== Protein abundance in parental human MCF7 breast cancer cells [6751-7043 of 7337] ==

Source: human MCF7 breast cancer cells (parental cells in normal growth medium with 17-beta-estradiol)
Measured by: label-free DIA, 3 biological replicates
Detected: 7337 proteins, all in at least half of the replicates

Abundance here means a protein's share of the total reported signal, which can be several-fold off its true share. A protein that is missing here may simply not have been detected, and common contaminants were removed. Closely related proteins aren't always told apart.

AR Androgen receptor; 2.3 ppm
PEAK1 Inactive tyrosine-protein kinase PEAK1; 2.3 ppm
NRP1 Neuropilin-1; 2.3 ppm
GIGYF1 GRB10-interacting GYF protein 1; 2.2 ppm
WWC1 Protein KIBRA; 2.2 ppm
FIG4 Polyphosphoinositide phosphatase; 2.2 ppm
SP110 Sp110 nuclear body protein; 2.2 ppm
ZC3H3 Zinc finger CCCH domain-containing protein 3; 2.2 ppm
SORBS3 Vinexin; 2.2 ppm, seen in 2 of 3
MICA MHC class I polypeptide-related sequence A; 2.2 ppm
SLC15A4 Solute carrier family 15 member 4; 2.2 ppm, seen in 2 of 3
EEF2KMT Protein-lysine N-methyltransferase EEF2KMT; 2.2 ppm
LRCH3 DISP complex protein LRCH3; 2.2 ppm
PHF1 PHD finger protein 1; 2.2 ppm
DCAF16 DDB1- and CUL4-associated factor 16; 2.2 ppm
TNRC6B Trinucleotide repeat-containing gene 6B protein; 2.2 ppm
ZDHHC12 Palmitoyltransferase ZDHHC12; 2.2 ppm
RMND5B E3 ubiquitin-protein transferase RMND5B; 2.2 ppm
SDC2 Syndecan-2; 2.2 ppm
SIVA1 Apoptosis regulatory protein Siva; 2.2 ppm
CACNB3 Voltage-dependent L-type calcium channel subunit beta-3; 2.2 ppm
EEIG1 Early estrogen-induced gene 1 protein; 2.2 ppm
SNX14 Sorting nexin-14; 2.2 ppm
HYCC2 Hyccin 2; 2.2 ppm
C1orf43 Protein C1orf43; 2.2 ppm
TBCK TBC domain-containing protein kinase-like protein; 2.2 ppm
COA8 Cytochrome c oxidase assembly factor 8; 2.2 ppm
ATP13A3 Polyamine-transporting ATPase 13A3; 2.2 ppm
OBI1 ORC ubiquitin ligase 1; 2.1 ppm
SLC4A10 Sodium-driven chloride bicarbonate exchanger; 2.1 ppm
POLI DNA polymerase iota; 2.1 ppm
ACTR3B Actin-related protein 3B; 2.1 ppm
ABHD15 Protein ABHD15; 2.1 ppm, seen in 2 of 3
TINF2 TERF1-interacting nuclear factor 2; 2.1 ppm
DNAJC14 DnaJ homolog subfamily C member 14; 2.1 ppm
RGS19 Regulator of G-protein signaling 19; 2.1 ppm
ZZZ3 ZZ-type zinc finger-containing protein 3; 2.1 ppm
CUEDC1 CUE domain-containing protein 1; 2.1 ppm
TAX1BP1 Tax1-binding protein 1; 2.1 ppm
ARSD Arylsulfatase D; 2.1 ppm
MRNIP MRN complex-interacting protein; 2.1 ppm
USP30 Ubiquitin carboxyl-terminal hydrolase 30; 2.1 ppm
NME6 Nucleoside diphosphate kinase 6; 2.1 ppm
PSMB8 Proteasome subunit beta type-8; 2.1 ppm
RFXANK DNA-binding protein RFXANK; 2.1 ppm
ALS2 Alsin; 2.1 ppm
FASTKD1 FAST kinase domain-containing protein 1, mitochondrial; 2.1 ppm
MAN2B2 Epididymis-specific alpha-mannosidase; 2.1 ppm, seen in 2 of 3
RAD54L2 Helicase ARIP4; 2.1 ppm
PIK3R3 Phosphatidylinositol 3-kinase regulatory subunit gamma; 2.1 ppm
IFT88 Intraflagellar transport protein 88 homolog; 2.1 ppm
INPP4A Inositol polyphosphate-4-phosphatase type I A; 2.1 ppm
ZNG1B Zinc-regulated GTPase metalloprotein activator 1B; 2.1 ppm
PRR15L Proline-rich protein 15-like protein; 2.1 ppm, seen in 2 of 3
TANGO6 Transport and Golgi organization protein 6 homolog; 2 ppm
HECW2 E3 ubiquitin-protein ligase HECW2; 2 ppm
LPCAT4 Lysophospholipid acyltransferase LPCAT4; 2 ppm, seen in 2 of 3
ZBTB47/ZNF652 Zinc finger and BTB domain-containing protein 47; 2 ppm
CAMK2B Calcium/calmodulin-dependent protein kinase type II subunit beta; 2 ppm
NCK2 Cytoplasmic protein NCK2; 2 ppm
FBXO5 F-box only protein 5; 2 ppm
TYRP1 5,6-dihydroxyindole-2-carboxylic acid oxidase; 2 ppm
CDK10 Cyclin-dependent kinase 10; 2 ppm
GRB7 Growth factor receptor-bound protein 7; 2 ppm
MBP Myelin basic protein; 2 ppm
PPP1R12B Protein phosphatase 1 regulatory subunit 12B; 2 ppm
LSM10 U7 snRNA-associated Sm-like protein LSm10; 2 ppm
MAPRE2 Microtubule-associated protein RP/EB family member 2; 2 ppm
PLXNA2 Plexin-A2; 2 ppm
USP12 Ubiquitin carboxyl-terminal hydrolase 12; 2 ppm
SEMA3C Semaphorin-3C; 2 ppm
FBH1 F-box DNA helicase 1; 2 ppm
MFAP3 Microfibril-associated glycoprotein 3; 2 ppm
RNF11 RING finger protein 11; 2 ppm
USP42 Ubiquitin carboxyl-terminal hydrolase 42; 2 ppm
PPP2R3C Serine/threonine-protein phosphatase 2A regulatory subunit B'' subunit gamma; 2 ppm
NXT2 NTF2-related export protein 2; 2 ppm
TUBA8 Tubulin alpha-8 chain; 2 ppm
MAP4K4 Mitogen-activated protein kinase kinase kinase kinase 4; 2 ppm
CREB3L4 Cyclic AMP-responsive element-binding protein 3-like protein 4; 2 ppm
KPNA5 Importin subunit alpha-6; 2 ppm
TAF11 Transcription initiation factor TFIID subunit 11; 2 ppm
DVL3 Segment polarity protein dishevelled homolog DVL-3; 2 ppm
TRPM7 Transient receptor potential cation channel subfamily M member 7; 2 ppm
ANTXR1 Anthrax toxin receptor 1; 2 ppm
TTC14 Tetratricopeptide repeat protein 14; 2 ppm
TAPBPL Tapasin-related protein; 2 ppm, seen in 2 of 3
EEPD1 Endonuclease/exonuclease/phosphatase family domain-containing protein 1; 1.9 ppm
ZNF618 Zinc finger protein 618; 1.9 ppm
SNAPC3 snRNA-activating protein complex subunit 3; 1.9 ppm
ARMC5 Armadillo repeat-containing protein 5; 1.9 ppm
MIEF1 Mitochondrial dynamics protein MIEF1; 1.9 ppm
BRCA2 Breast cancer type 2 susceptibility protein; 1.9 ppm
SLC9A8 Sodium/hydrogen exchanger 8; 1.9 ppm
SERGEF Secretion-regulating guanine nucleotide exchange factor; 1.9 ppm
ZNF581 Zinc finger protein 581; 1.9 ppm
STARD4 StAR-related lipid transfer protein 4; 1.9 ppm
TMEM237 Transmembrane protein 237; 1.9 ppm
PROSER2 Proline and serine-rich protein 2; 1.9 ppm
WIPI1 WD repeat domain phosphoinositide-interacting protein 1; 1.9 ppm
TBC1D2 TBC1 domain family member 2A; 1.9 ppm
MTNAP1 Mitochondrial nucleoid-associated protein 1; 1.9 ppm, seen in 2 of 3
CAMK1D Calcium/calmodulin-dependent protein kinase type 1D; 1.9 ppm
TRAF3IP2 E3 ubiquitin ligase TRAF3IP2; 1.9 ppm
VGF Neurosecretory protein VGF; 1.9 ppm, seen in 2 of 3
ZC3H12A Endoribonuclease ZC3H12A; 1.9 ppm, seen in 2 of 3
CDR2L Cerebellar degeneration-related protein 2-like; 1.9 ppm
IL17RA Interleukin-17 receptor A; 1.9 ppm
RC3H2 Roquin-2; 1.9 ppm
CABLES1 CDK5 and ABL1 enzyme substrate 1; 1.9 ppm
KLRG2 Killer cell lectin-like receptor subfamily G member 2; 1.9 ppm
BTBD9 BTB/POZ domain-containing protein 9; 1.9 ppm
PPP1R16A Protein phosphatase 1 regulatory subunit 16A; 1.9 ppm
KCTD21 BTB/POZ domain-containing protein KCTD21; 1.9 ppm
AKR1B10 Aldo-keto reductase family 1 member B10; 1.9 ppm, seen in 2 of 3
CDC26 Anaphase-promoting complex subunit CDC26; 1.8 ppm
FAM193B Protein FAM193B; 1.8 ppm
PTPRG Receptor-type tyrosine-protein phosphatase gamma; 1.8 ppm
DYNC2H1 Cytoplasmic dynein 2 heavy chain 1; 1.8 ppm
RAP1GAP Rap1 GTPase-activating protein 1; 1.8 ppm
FRMD6 FERM domain-containing protein 6; 1.8 ppm
KIAA1671 Uncharacterized protein KIAA1671; 1.8 ppm
SRSF8 Serine/arginine-rich splicing factor 8; 1.8 ppm
PTPRS Receptor-type tyrosine-protein phosphatase S; 1.8 ppm
FBXO11 F-box only protein 11; 1.8 ppm
RARG Retinoic acid receptor gamma; 1.8 ppm
DESI2 Deubiquitinase DESI2; 1.8 ppm
ZCCHC10 Zinc finger CCHC domain-containing protein 10; 1.8 ppm, seen in 2 of 3
DGKQ Diacylglycerol kinase theta; 1.8 ppm, seen in 2 of 3
TRAPPC14 Trafficking protein particle complex subunit 14; 1.8 ppm
P2RX4 P2X purinoceptor 4; 1.8 ppm
MINDY1 Ubiquitin carboxyl-terminal hydrolase MINDY-1; 1.8 ppm
UGCG Ceramide glucosyltransferase; 1.8 ppm
DCUN1D3 DCN1-like protein 3; 1.8 ppm
PTOV1 Prostate tumor-overexpressed gene 1 protein; 1.8 ppm
YAF2 YY1-associated factor 2; 1.8 ppm
SSH1 Protein phosphatase Slingshot homolog 1; 1.8 ppm
KATNAL1 Katanin p60 ATPase-containing subunit A-like 1; 1.8 ppm
FAM50B Protein FAM50B; 1.8 ppm
VWA1 von Willebrand factor A domain-containing protein 1; 1.8 ppm
SHPRH E3 ubiquitin-protein ligase SHPRH; 1.8 ppm
WDSUB1 WD repeat, SAM and U-box domain-containing protein 1; 1.8 ppm
DCAF6 DDB1- and CUL4-associated factor 6; 1.8 ppm
SYT1 Synaptotagmin-1; 1.7 ppm
CPS1 Carbamoyl-phosphate synthase [ammonia], mitochondrial; 1.7 ppm
TC2N Tandem C2 domains nuclear protein; 1.7 ppm
MTF2 Metal-response element-binding transcription factor 2; 1.7 ppm
RALGAPA2 Ral GTPase-activating protein subunit alpha-2; 1.7 ppm
SSBP3 Single-stranded DNA-binding protein 3; 1.7 ppm
TUSC3 Dolichyl-diphosphooligosaccharide--protein glycosyltransferase subunit TUSC3; 1.7 ppm, seen in 2 of 3
KDELR3 ER lumen protein-retaining receptor 3; 1.7 ppm
MSL2 E3 ubiquitin-protein ligase MSL2; 1.7 ppm
ENPP5 Ectonucleotide pyrophosphatase/phosphodiesterase family member 5; 1.7 ppm
RNF10 E3 ubiquitin-protein ligase RNF10; 1.7 ppm
B4GALNT1 Beta-1,4 N-acetylgalactosaminyltransferase 1; 1.7 ppm
TBCEL Tubulin-specific chaperone cofactor E-like protein; 1.7 ppm
TMEM161A Transmembrane protein 161A; 1.7 ppm, seen in 2 of 3
CADM1 Cell adhesion molecule 1; 1.7 ppm
MACIR Macrophage immunometabolism regulator; 1.7 ppm
PEX7 Peroxisomal targeting signal 2 receptor; 1.7 ppm
ZFAND3 AN1-type zinc finger protein 3; 1.7 ppm
ULK1 Serine/threonine-protein kinase ULK1; 1.7 ppm
VPS54 Vacuolar protein sorting-associated protein 54; 1.7 ppm
VCPKMT Protein N-lysine methyltransferase METTL21D; 1.7 ppm, seen in 2 of 3
MRM2 rRNA methyltransferase 2, mitochondrial; 1.7 ppm
ARHGEF19 Rho guanine nucleotide exchange factor 19; 1.7 ppm
CRELD1 Protein disulfide isomerase CRELD1; 1.7 ppm
TBC1D20 TBC1 domain family member 20; 1.7 ppm
CUL7 Cullin-7; 1.7 ppm
ZCCHC17 Zinc finger CCHC domain-containing protein 17; 1.7 ppm
WDFY2 WD repeat and FYVE domain-containing protein 2; 1.7 ppm
ENTPD5 Nucleoside diphosphate phosphatase ENTPD5; 1.7 ppm
SNAPC1 snRNA-activating protein complex subunit 1; 1.7 ppm
DYNC2LI1 Cytoplasmic dynein 2 light intermediate chain 1; 1.7 ppm
LPIN2 Phosphatidate phosphatase LPIN2; 1.7 ppm
PRDM15 PR domain zinc finger protein 15; 1.7 ppm
SLC25A39 Mitochondrial glutathione transporter SLC25A39; 1.7 ppm
SDK1 Protein sidekick-1; 1.7 ppm
CLOCK Circadian locomoter output cycles protein kaput; 1.6 ppm
SETD1B Histone-lysine N-methyltransferase SETD1B; 1.6 ppm
MDM4 Protein Mdm4; 1.6 ppm
VPS13D Intermembrane lipid transfer protein VPS13D; 1.6 ppm
SENP8 Sentrin-specific protease 8; 1.6 ppm
CDC6 Cell division control protein 6 homolog; 1.6 ppm
USP46 Ubiquitin carboxyl-terminal hydrolase 46; 1.6 ppm
SESTD1 SEC14 domain and spectrin repeat-containing protein 1; 1.6 ppm
COX18 Cytochrome c oxidase assembly protein COX18, mitochondrial; 1.6 ppm
MTMR10 Myotubularin-related protein 10; 1.6 ppm
SLC6A6 Sodium- and chloride-dependent taurine transporter; 1.6 ppm
DNAH1 Dynein axonemal heavy chain 1; 1.6 ppm, seen in 2 of 3
DENND4B DENN domain-containing protein 4B; 1.6 ppm, seen in 2 of 3
UBXN8 UBX domain-containing protein 8; 1.6 ppm
SLC25A46 Mitochondrial outer membrane protein SLC25A46; 1.6 ppm, seen in 2 of 3
TENT4A Terminal nucleotidyltransferase 4A; 1.6 ppm
RNFT1 E3 ubiquitin-protein ligase RNFT1; 1.6 ppm
C11orf52 Uncharacterized protein C11orf52; 1.6 ppm
ABCC10 ATP-binding cassette sub-family C member 10; 1.6 ppm
NGRN Neugrin; 1.6 ppm
OGDHL 2-oxoglutarate dehydrogenase-like, mitochondrial; 1.6 ppm
ZDHHC7 Palmitoyltransferase ZDHHC7; 1.6 ppm
TUBGCP5 Gamma-tubulin complex component 5; 1.6 ppm
RNF166 E3 ubiquitin-protein ligase RNF166; 1.6 ppm
TRIM16L Tripartite motif-containing protein 16-like protein; 1.6 ppm
FARP1 FERM, ARHGEF and pleckstrin domain-containing protein 1; 1.6 ppm
CD82 CD82 antigen; 1.6 ppm
AKIRIN2 Akirin-2; 1.5 ppm
KYAT1 Kynurenine--oxoglutarate transaminase 1; 1.5 ppm
FBXO42 F-box only protein 42; 1.5 ppm
SNX19 Sorting nexin-19; 1.5 ppm
ATF1 Cyclic AMP-dependent transcription factor ATF-1; 1.5 ppm
SEMA4D Semaphorin-4D; 1.5 ppm
ZNF664 Zinc finger protein 664; 1.5 ppm
ARHGEF28 Rho guanine nucleotide exchange factor 28; 1.5 ppm
ATF7 Cyclic AMP-dependent transcription factor ATF-7; 1.5 ppm
BCOR BCL-6 corepressor; 1.5 ppm
LRRC8D Volume-regulated anion channel subunit LRRC8D; 1.5 ppm
ERN1 Serine/threonine-protein kinase/endoribonuclease IRE1; 1.5 ppm
WRN Bifunctional 3'-5' exonuclease/ATP-dependent helicase WRN; 1.5 ppm
PTPN13 Tyrosine-protein phosphatase non-receptor type 13; 1.5 ppm
MPC1 Mitochondrial pyruvate carrier 1; 1.5 ppm, seen in 2 of 3
TEN1 CST complex subunit TEN1; 1.5 ppm
WASF3 Actin-binding protein WASF3; 1.5 ppm
RASSF2 Ras association domain-containing protein 2; 1.5 ppm
PNPLA8 Calcium-independent phospholipase A2-gamma; 1.5 ppm, seen in 2 of 3
TMEM186 Transmembrane protein 186; 1.5 ppm
KLHL13 Kelch-like protein 13; 1.5 ppm
FOXP1 Forkhead box protein P1; 1.5 ppm
VIL1 Villin-1; 1.5 ppm
NEK9 Serine/threonine-protein kinase Nek9; 1.5 ppm
PIP5K1C Phosphatidylinositol 4-phosphate 5-kinase type-1 gamma; 1.5 ppm
IQGAP2 Ras GTPase-activating-like protein IQGAP2; 1.5 ppm
PSEN1 Presenilin-1; 1.4 ppm
UPF3A Regulator of nonsense transcripts 3A; 1.4 ppm
ANXA1 Annexin A1; 1.4 ppm
SHISA2 Protein shisa-2 homolog; 1.4 ppm
CRACR2A EF-hand calcium-binding domain-containing protein 4B; 1.4 ppm
STON2 Stonin-2; 1.4 ppm
SAMD11 Sterile alpha motif domain-containing protein 11; 1.4 ppm
TMPPE Transmembrane protein with metallophosphoesterase domain; 1.4 ppm
NUDT10/NUDT11 Diphosphoinositol polyphosphate phosphohydrolase 3-alpha; 1.4 ppm
DAB2IP Disabled homolog 2-interacting protein; 1.4 ppm
ABHD4 (Lyso)-N-acylphosphatidylethanolamine lipase; 1.4 ppm, seen in 2 of 3
NOTCH1 Neurogenic locus notch homolog protein 1; 1.4 ppm
NAPB Beta-soluble NSF attachment protein; 1.4 ppm
ITGAE Integrin alpha-E; 1.4 ppm
DCAF12 DDB1- and CUL4-associated factor 12; 1.4 ppm
ESCO2 N-acetyltransferase ESCO2; 1.4 ppm, seen in 2 of 3
NBEA Neurobeachin; 1.4 ppm
PPP1R15B Protein phosphatase 1 regulatory subunit 15B; 1.4 ppm, seen in 2 of 3
LCOR Ligand-dependent corepressor; 1.4 ppm
KANSL1 KAT8 regulatory NSL complex subunit 1; 1.4 ppm
TCEAL3 Transcription elongation factor A protein-like 3; 1.4 ppm
ANKRD34A Ankyrin repeat domain-containing protein 34A; 1.4 ppm
MAGEF1 Melanoma-associated antigen F1; 1.4 ppm
ARHGAP21 Rho GTPase-activating protein 21; 1.4 ppm, seen in 2 of 3
IFT52 Intraflagellar transport protein 52 homolog; 1.4 ppm
TMEM134 Transmembrane protein 134; 1.4 ppm
SYT7 Synaptotagmin-7; 1.4 ppm
SEPTIN6 Septin-6; 1.4 ppm, seen in 2 of 3
UBE3D E3 ubiquitin-protein ligase E3D; 1.4 ppm
ATP8B1 Phospholipid-transporting ATPase IC; 1.4 ppm
CLMN Calmin; 1.4 ppm
RGS12 Regulator of G-protein signaling 12; 1.3 ppm
RSPRY1 RING finger and SPRY domain-containing protein 1; 1.3 ppm
PRKCB Protein kinase C beta type; 1.3 ppm
CRTC3 CREB-regulated transcription coactivator 3; 1.3 ppm
DYNC2I1 Cytoplasmic dynein 2 intermediate chain 1; 1.3 ppm
ANKS6 Ankyrin repeat and SAM domain-containing protein 6; 1.3 ppm, seen in 2 of 3
SLC29A2 Equilibrative nucleoside transporter 2; 1.3 ppm
SNX13 Sorting nexin-13; 1.3 ppm
DKK1 Dickkopf-related protein 1; 1.3 ppm, seen in 2 of 3
WDR62 WD repeat-containing protein 62; 1.3 ppm
PTPN3 Tyrosine-protein phosphatase non-receptor type 3; 1.3 ppm
ELF3 ETS-related transcription factor Elf-3; 1.3 ppm, seen in 2 of 3
FMN1 Formin-1; 1.3 ppm
SLC2A10 Solute carrier family 2, facilitated glucose transporter member 10; 1.3 ppm
ZNF865 Zinc finger protein 865; 1.3 ppm
UNC13B Protein unc-13 homolog B; 1.3 ppm
LZTS2 Leucine zipper putative tumor suppressor 2; 1.3 ppm
COL6A1 Collagen alpha-1(VI) chain; 1.3 ppm
PIGH Phosphatidylinositol N-acetylglucosaminyltransferase subunit H; 1.3 ppm
PHLDB1 Pleckstrin homology-like domain family B member 1; 1.3 ppm
TBC1D25 TBC1 domain family member 25; 1.3 ppm
EOLA1/EOLA2 Protein EOLA1; 1.3 ppm
SMUG1 Single-strand selective monofunctional uracil DNA glycosylase; 1.3 ppm
GMPR GMP reductase 1; 1.3 ppm
CCSER2 Serine-rich coiled-coil domain-containing protein 2; 1.3 ppm, seen in 2 of 3
DENND4A C-myc promoter-binding protein; 1.3 ppm
RLIM E3 ubiquitin-protein ligase RLIM; 1.3 ppm
NDST2 Bifunctional heparan sulfate N-deacetylase/N-sulfotransferase 2; 1.3 ppm
VDR Vitamin D3 receptor; 1.2 ppm
ALAS1 5-aminolevulinate synthase, non-specific, mitochondrial; 1.2 ppm
ACSL6 Long-chain-fatty-acid--CoA ligase 6; 1.2 ppm, seen in 2 of 3